# Notchless protein homolog 1 (NLE1), Homo sapiens (entries 1 to 287 of 575)

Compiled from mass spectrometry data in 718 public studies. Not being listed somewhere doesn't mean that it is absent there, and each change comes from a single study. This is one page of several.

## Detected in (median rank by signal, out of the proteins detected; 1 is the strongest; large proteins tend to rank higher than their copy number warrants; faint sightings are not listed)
HEK293 Flp-In cells — #640 of 8400 (1 study)
Burkitt lymphoma tumor — #520 of 4900 (1 study)
Flp-In 293 cells — #850 of 7700 (1 study)
brain organoids (Homo sapiens with Oropouche virus) — #740 of 5200 (1 study)
PSN1 cells — #1200 of 8900 (1 study)
HPAC cells — #1100 of 6100 (1 study)
pancreatic cancer cells — #1100 of 6300 (3 studies, 930 to 2600)
ES-2 cells — #970 of 4800 (1 study)
IGROV1 cells — #1000 of 5200 (1 study)
EGI-1 cells — #1100 of 5800 (1 study)
low-grade serous ovarian cancer cells — #920 of 3400 (1 study)
U251 cells — #1300 of 6600 (2 studies, 1200 to 1400)
T-REx-293 cells — #1400 of 7100 (2 studies, 1300 to 1400)
LS180 cells — #1700 of 11000 (1 study)
A431 cells — #1500 of 7900 (3 studies, 1400 to 2200)
SW1463 cells — #1600 of 8600 (1 study)
imBMEP-A cells — #1100 of 3500 (1 study)
1321N1 cells — #1900 of 11000 (1 study)
HPNE cells — #1300 of 4900 (1 study)
giant cell tumor of bone cells — #1600 of 7000 (1 study)
JHOC-5 cells — #1600 of 6900 (2 studies, 870 to 2300)
Hep3B2.1-7 cells — #1500 of 6600 (1 study)
LNCaP cells — #1500 of 6100 (6 studies, 1200 to 2400)
lymphoma cell lines — #1800 of 9100 (1 study)
induced pluripotent stem cells — #1700 of 7300 (17 studies, middle half 1400 to 2000)
OVCAR-8 cells — #1600 of 6300 (2 studies, 1500 to 1600)
HMy2.C1R cells — #1700 of 7700 (1 study)
KARPAS-45 cells — #1200 of 3400 (1 study)
TIG-3 cells — #1600 of 6700 (1 study)
LP-1 cells — #1800 of 8100 (1 study)
NCI-H23 cells — #1500 of 5400 (2 studies, 950 to 2000)
hCMEC/D3 cells — #1500 of 5500 (2 studies, 160 to 2900)
myotubes — #1400 of 4800 (1 study)
HUVEC-CS cells — #1600 of 5900 (1 study)
QBI-293 cells — #1700 of 7000 (1 study)
skeletal muscle fibers — #1200 of 3200 (1 study)
triple-negative breast cancer cells — #1000 of 2300 (1 study)
MIA PaCa-2 cells — #1700 of 6100 (8 studies, middle half 1600 to 1800)
NIH:OVCAR-3 cells — #1500 of 4900 (1 study)
SK-N-BE(2)-C cells — #1500 of 4700 (1 study)
osteosarcoma cells — #1800 of 7100 (1 study)
SK-N-BE(2) cells (Homo sapiens with Human alphaherpesvirus 3) — #1700 of 5600 (1 study)
K562 cells — #1700 of 6000 (22 studies, middle half 1600 to 2300)
mesangial cells — #1900 of 6800 (1 study)
A549 cells (Homo sapiens with Influenza A virus) — #1900 of 7100 (4 studies, 1600 to 3600)
LNCaP AI cells — #1900 of 6700 (1 study)
KM12SM cells — #1900 of 6700 (1 study)
prostate cancer cells — #2100 of 8400 (2 studies, 1300 to 2900)
SU.86.86 cells — #2100 of 7900 (1 study)
SK-MEL-147 cells — #2100 of 8000 (1 study)
P12-ICHIKAWA cells — #1300 of 3300 (1 study)
OV231 cells — #2000 of 7200 (1 study)
OV81.2 cells — #2000 of 7200 (1 study)
Jurkat cells — #1900 of 6500 (13 studies, middle half 1700 to 2200)
AML cells — #1800 of 5700 (3 studies, 1500 to 2800)
melanoma — #2100 of 7400 (2 studies, 1900 to 2200)
D283 Med cells — #2400 of 9600 (1 study)
KYSE-270 cells — #2200 of 8300 (1 study)
HSC-6 cells — #1400 of 3200 (1 study)
cultured cancer cells — #2200 of 8300 (1 study)
OE33 cells — #1800 of 5500 (1 study)
SNU-423 cells — #2000 of 6600 (1 study)
HL-60 cells — #1800 of 5500 (4 studies, 990 to 2500)
trophectoderm-like cells — #2300 of 8600 (1 study)
H9 embryonic stem cells — #1600 of 4600 (1 study)
SK-MEL-28 cells — #2500 of 11000 (1 study)
RKO cells — #1800 of 5600 (8 studies, middle half 1600 to 2000)
HEK293 cells — #1900 of 6000 (44 studies, middle half 1500 to 2300)
SKOV3-IP1 cells — #2000 of 6300 (1 study)
OVSAHO cells — #1800 of 5000 (1 study)
Flp-In T-REx 293 cells — #2300 of 8300 (1 study)
A549 cells (Homo sapiens with Simian adenovirus Y25 with Severe acute respiratory syndrome coronavirus 2) — #2000 of 6400 (1 study)
UM-UC-3 cells — #1800 of 5200 (1 study)
SCC-25 cells — #1400 of 3300 (1 study)
BJ-5ta cells — #2000 of 6400 (1 study)
HCT116 cells — #1900 of 5400 (32 studies, middle half 1500 to 2100)
Huh7 cells (Homo sapiens with MERS coronavirus) — #2100 of 6900 (1 study)
MO3.13 cells — #1400 of 3200 (1 study)
HT-1080 cells — #1800 of 5000 (5 studies, 1300 to 3000)
mammary xenograft tumor (Homo sapiens with Mus musculus) — #2300 of 8100 (1 study)
MOLT-4 cells — #1900 of 5600 (2 studies, 1300 to 2600)
LS174T cells — #1800 of 4700 (2 studies, 1500 to 2100)
Patu-T cells — #1400 of 2800 (1 study)
NCI-H292 cells — #2000 of 6000 (1 study)
T-ALL cells — #2300 of 7500 (1 study)
embryonic stem cells — #2200 of 7200 (5 studies, 1500 to 3600)
A549 cells (Homo sapiens with Human adenovirus C serotype 5) — #2000 of 5600 (1 study)
1BR3-hTERT cells — #2300 of 7400 (1 study)
293T cells (Homo sapiens with Severe acute respiratory syndrome coronavirus 2) — #2300 of 7600 (1 study)
AMO-1 cells — #1900 of 5300 (1 study)
SNU-387 cells — #2100 of 6300 (2 studies, 1100 to 3100)
MEG-01 cells — #2300 of 7300 (2 studies, 2100 to 2500)
SW480 cells — #2200 of 6900 (7 studies, 1700 to 4300)
HT-29 cells — #2300 of 7100 (6 studies, 970 to 3200)
JeKo-1 cells — #2000 of 5500 (1 study)
SUP-T1 cells — #1500 of 3100 (1 study)
A549 cells (Homo sapiens with Influenza B virus) — #2000 of 5300 (1 study)
H441 cells — #2400 of 7700 (2 studies, 2300 to 2400)
SK-OV-3 cells — #1900 of 4900 (2 studies, 1500 to 2300)
HAP1 cells — #2300 of 7100 (10 studies, middle half 1800 to 2700)
BLM cells — #2400 of 7700 (1 study)
OECM-1 cells — #2200 of 6700 (1 study)
Caki-2 cells — #1600 of 3300 (1 study)
KURAMOCHI cells — #1900 of 5100 (1 study)
LM3 cells — #2000 of 5300 (1 study)
hematopoietic stem cells — #1600 of 3500 (1 study)
VCaP cells — #2200 of 6300 (2 studies, 1800 to 2500)
BE(2)-C cells — #2000 of 5400 (2 studies, 1400 to 2700)
NALM-6 cells — #2500 of 8100 (1 study)
iPSC-derived endothelial cells — #2300 of 6700 (1 study)
Huh7 cells — #2400 of 7400 (9 studies, middle half 2000 to 2800)
THP-1 cells — #2100 of 6000 (11 studies, middle half 1600 to 2700)
A673 cells — #2100 of 5900 (2 studies, 940 to 3300)
A375R cells — #2100 of 5600 (1 study)
ACHN cells — #1600 of 3400 (1 study)
colon cancer cells — #2200 of 6100 (1 study)
MCF7 and T47D cells — #2400 of 7400 (1 study)
CaOV3 cells — #2000 of 5000 (1 study)
ECRF24 cells — #1600 of 3300 (1 study)
Huh7 cells (Homo sapiens with Poliovirus) — #1200 of 1800 (1 study)
luminal progenitor cells — #2200 of 5800 (1 study)
A2780 cells — #2400 of 7300 (3 studies, 1300 to 2700)
U2OS cells — #2300 of 6400 (15 studies, middle half 1900 to 3000)
CCRF-CEM cells — #1700 of 3600 (1 study)
bone marrow mesenchymal stem cells — #2100 of 5500 (2 studies, 2100 to 2200)
LPS141 cells — #2300 of 6600 (1 study)
HEK293T cells — #2100 of 5600 (38 studies, middle half 1700 to 2500)
NCI-H2030 cells — #2100 of 5600 (2 studies, 2100 to 2200)
iPSC-derived cardiomyocyte differentiation culture — #1900 of 4400 (1 study)
SNU-C5 cells (Homo sapiens with Escherichia coli) — #2700 of 9100 (1 study)
MelJuSo cells — #2000 of 5000 (2 studies, 1900 to 2200)
OPM-2 cells — #2600 of 8100 (1 study)
LM2 cells — #2500 of 7400 (1 study)
NCI-H1975 cells — #2100 of 5500 (2 studies, 2000 to 2300)
iPS cells — #1800 of 3800 (4 studies, 1500 to 2500)
H1688 cells — #1300 of 2200 (1 study)
Merkel cell carcinoma xenograft tumor (Homo sapiens with Mus musculus) — #3000 of 11000 (1 study)
bone marrow plasma cells — #1800 of 3900 (1 study)
A549 cells — #2400 of 6500 (23 studies, middle half 1800 to 2700)
U-87 MG cells — #2600 of 7900 (2 studies, 2200 to 3100)
KM12 cells — #2200 of 5500 (2 studies, 1400 to 2900)
MFM223 and MDA-MB-231 cells — #2500 of 6900 (1 study)
NCI-H660 cells — #2900 of 9500 (1 study)
SW620 cells — #2400 of 6700 (4 studies, 2000 to 3300)
Caki-1 cells — #1700 of 3400 (1 study)
A375 cells — #2300 of 5800 (11 studies, middle half 2000 to 2500)
SW1990 cells — #2500 of 7000 (1 study)
SK-MEL-2 cells — #2400 of 6600 (1 study)
germinal vesicle oocytes — #2300 of 6000 (1 study)
MDA-MB-231 cells — #2100 of 4900 (31 studies, middle half 1700 to 2700)
293T cells — #2200 of 5400 (2 studies, 2000 to 2400)
H460 cells — #2100 of 4800 (2 studies, 2000 to 2100)
keratinocytes — #2000 of 4300 (3 studies, 430 to 2700)
LS1034 cells — #2700 of 7900 (1 study)
GAMG cells — #2500 of 7000 (2 studies, 2400 to 2700)
CD4+ T cells — #2700 of 7700 (2 studies, 2300 to 3000)
H1299 cells — #2600 of 7300 (3 studies, 2300 to 3300)
HepAD38 cells — #2000 of 4400 (1 study)
SCaBER cells — #2200 of 5400 (1 study)
LN-229 cells — #1600 of 2900 (1 study)
SNU-C5 cells — #2700 of 8000 (1 study)
Huh7 cells (Homo sapiens with SARS coronavirus) — #2500 of 6500 (1 study)
WPMY-1 cells — #1700 of 3100 (1 study)
HCCLM3 cells — #2400 of 5800 (1 study)
A1847 cells — #2100 of 4400 (1 study)
PLB-985 cells — #2400 of 5900 (1 study)
Calu-3 cells — #2700 of 7400 (2 studies, 2600 to 2800)
RCC4 cells — #2500 of 6300 (1 study)
NT2-D1 cells — #2200 of 4800 (1 study)
EA.hy926 cells — #2800 of 7900 (2 studies, 2700 to 2800)
Calu-3 cells (Homo sapiens with Severe acute respiratory syndrome coronavirus 2) — #2700 of 7400 (4 studies, 2400 to 2800)
U1 cells (Homo sapiens with Human immunodeficiency virus 1) — #2500 of 6400 (1 study)
HepG2 cells — #2600 of 6700 (17 studies, middle half 2400 to 3000)
SK-N-BE(2) cells — #2600 of 6600 (2 studies, 1700 to 3400)
RD cells — #2800 of 7700 (2 studies, 2200 to 3400)
KM12L4a cells — #2400 of 5600 (1 study)
embryoid bodies — #2700 of 7200 (1 study)
Huh-7 Lunet cells — #1700 of 2700 (1 study)
PEO1 cells — #2500 of 6300 (1 study)
medulloblastoma tumor — #2900 of 8300 (1 study)
pluripotent stem cells — #2400 of 5600 (1 study)
HPAF-II cells — #2300 of 4900 (1 study)
RPMI-8226 cells — #2500 of 6200 (2 studies, 1900 to 3200)
MOLT-16 cells — #1900 of 3400 (1 study)
cultured breast cell line — #2700 of 6900 (1 study)
DU145 cells — #2600 of 6200 (2 studies, 2100 to 3000)
TEX cells — #2700 of 6800 (1 study)
MCF10A cells — #2600 of 6300 (7 studies, 1200 to 4200)
SUIT-2 cells — #1600 of 2300 (2 studies, 1400 to 1700)
Ramos cells — #2700 of 6600 (3 studies, 1800 to 3500)
OCI-AML2 cells — #2400 of 5200 (2 studies, 1800 to 3100)
cerebral organoids — #2700 of 6800 (4 studies, 570 to 3500)
WM239A cells — #2800 of 7200 (1 study)
ChiPS4 cells — #2100 of 3900 (1 study)
OVCAR-3 cells — #3100 of 8700 (2 studies, 2400 to 3800)
HD-MB03 cells — #2200 of 4300 (2 studies, 2100 to 2300)
tumor pericytes — #2500 of 5600 (1 study)
N/TERT keratinocytes — #2300 of 4700 (1 study)
Panc-1 cells — #2700 of 6600 (5 studies, 2300 to 2900)
451Lu cells — #2100 of 4000 (1 study)
PEER cells — #2000 of 3400 (1 study)
MEL202 R625G-DEG cells — #3000 of 7900 (1 study)
UT-7 cells — #2600 of 5900 (1 study)
HPB-ALL cells — #1900 of 3200 (1 study)
lentoid bodies — #3200 of 8700 (1 study)
glioma stem cells — #2900 of 7000 (3 studies, 2400 to 3100)
HBEC3-KT cells — #2300 of 4600 (1 study)
Capan-2 cells — #2400 of 4900 (1 study)
choroid plexus organoids — #2700 of 6300 (1 study)
KM12C cells — #2800 of 6800 (1 study)
naive pluripotent stem cells — #2200 of 4300 (1 study)
neuroblastoma cells — #2100 of 3800 (1 study)
umbilical vein endothelial cells — #2600 of 5900 (2 studies, 2200 to 3100)
143B cells — #2300 of 4500 (1 study)
naive T cells — #2500 of 5400 (1 study)
ALL-SIL cells — #2000 of 3300 (1 study)
KG-1 cells — #2700 of 6000 (1 study)
2-cell embryo — #2700 of 6100 (1 study)
Ewing sarcoma xenograft tumors (Homo sapiens with Mus musculus) — #2600 of 5600 (1 study)
Huh7 cells (Homo sapiens with Severe acute respiratory syndrome coronavirus 2) — #2700 of 5900 (2 studies, 2400 to 2900)
cholangiocytes — #3000 of 7500 (1 study)
A549 cells (Homo sapiens with Severe acute respiratory syndrome coronavirus 2) — #2200 of 4100 (4 studies, 1600 to 2600)
neural progenitor cells — #3000 of 7500 (2 studies, 2800 to 3200)
mobilized peripheral blood CD34+ cells — #3200 of 8300 (1 study)
SeAx cells — #2100 of 3500 (1 study)
OKF6/TERT1 cells — #2300 of 4100 (1 study)
T cells — #2500 of 5100 (3 studies, 1600 to 3300)
kidney tubular epithelial cells — #3400 of 9200 (1 study)
T47D cells — #2700 of 5700 (4 studies, 2100 to 3600)
MUTZ-3 cells — #2300 of 4200 (1 study)
bladder cancer cell lines — #2500 of 4900 (1 study)
AsPC-1 cells — #2600 of 5300 (2 studies, 1400 to 3800)
MCF-7 cells — #3000 of 6900 (15 studies, middle half 2700 to 3400)
U-937 cells — #2800 of 6100 (4 studies, 1700 to 3300)
KCNR cells — #3300 of 8700 (1 study)
DLD-1 cells — #2400 of 4600 (7 studies, 770 to 3300)
HaCaT cells — #3000 of 7100 (4 studies, 1100 to 3900)
SIG-M5 cells — #2800 of 5800 (1 study)
Caco-2 cells — #2700 of 5700 (4 studies, 2000 to 3100)
Ewing sarcoma cells — #3100 of 7300 (1 study)
stem cell-derived cerebral organoids — #2700 of 5600 (1 study)
SK-HEP-1 cells — #2200 of 3600 (1 study)
BT-549 cells — #2800 of 5900 (4 studies, 1500 to 4500)
Panc 10.05 cells — #2700 of 5500 (1 study)
liver — #2800 of 5800 (4 studies, 2500 to 3200)
HEK293A cells — #2400 of 4400 (1 study)
LX-2 cells — #3100 of 7300 (2 studies, 3000 to 3300)
osteoblasts — #3100 of 7100 (1 study)
MOLM-13 cells — #2600 of 4800 (4 studies, 1300 to 3300)
RS4;11 cells — #2800 of 5800 (1 study)
ME-1 cells — #2800 of 5800 (1 study)
HSB-2 cells — #2100 of 3300 (1 study)
NCI-H1650 cells — #2100 of 3300 (1 study)
CD8+ CAR-T cells — #3000 of 6400 (1 study)
dermal microvascular endothelial cells — #3100 of 6700 (2 studies, 2800 to 3300)
mesenchymal stem cells — #3100 of 6900 (2 studies, 2900 to 3300)
T24 cells — #3300 of 7700 (2 studies, 1700 to 4900)
Expi293F cells — #2200 of 3400 (1 study)
SUM159PT cells — #2800 of 5600 (5 studies, 1700 to 3500)
brain microvascular endothelial cells — #2700 of 5300 (3 studies, 2700 to 3200)
neural stem cells — #3500 of 8400 (2 studies, 3100 to 3800)
iPSC-derived neurons — #3100 of 6600 (5 studies, 1900 to 4700)
KG-1a cells — #2900 of 6000 (1 study)
SKM-1 cells — #2900 of 6000 (1 study)
lung adenocarcinoma cells — #3200 of 7100 (2 studies, 1300 to 5100)
MD55A3 cells — #3300 of 7700 (1 study)
urothelial cells — #3300 of 7500 (1 study)
urothelial cells (Homo sapiens with BK polyomavirus) — #3300 of 7500 (1 study)
OCI-AML3 cells — #2500 of 4300 (3 studies, 2400 to 3000)
gastric cancer cell lines — #3400 of 7500 (1 study)
Huh7 xenograft tumor (Homo sapiens with Mus musculus) — #2600 of 4400 (1 study)
leukemic stem/progenitor cells — #3400 of 7800 (1 study)
CD4+ CAR-T cells — #2800 of 5100 (1 study)
renal proximal tubular epithelial cells — #3400 of 7500 (1 study)
Kasumi-1 cells — #2600 of 4500 (3 studies, 2500 to 2600)
NCI-H838 cells — #2200 of 3100 (1 study)
MV4-11 cells — #3200 of 6700 (5 studies, 2600 to 3600)
NCI-H1568 cells — #3300 of 7200 (1 study)
DAOY cells — #3000 of 5900 (2 studies, 2000 to 4100)
cancer cell lines — #3300 of 6900 (2 studies, 1800 to 4700)
coronary artery endothelial cells — #2700 of 4700 (3 studies, 1800 to 2800)
colon organoids — #3400 of 7500 (1 study)
GSC456 glioblastoma stem cells — #3300 of 7000 (1 study)
SH-SY5Y cells — #3400 of 7500 (11 studies, middle half 3000 to 3500)
JJN-3 cells — #3600 of 8400 (1 study)
renal proximal tubular epithelial cells (Homo sapiens with BK polyomavirus) — #3400 of 7500 (1 study)
BT-474 cells — #3000 of 5800 (4 studies, 2600 to 3500)